Glycine max nad9 NADH dehydrogenase subunit 9

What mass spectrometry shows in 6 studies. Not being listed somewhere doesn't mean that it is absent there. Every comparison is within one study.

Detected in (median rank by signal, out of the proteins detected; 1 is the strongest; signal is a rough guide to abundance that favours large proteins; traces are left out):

- root | #740 of 5500 (1 study)
- radicle | #1000 of 3100 (1 study)
- leaf | #1300 of 1900 (3 studies, 950 to 1500)
- seed | #1900 of 3500 (1 study)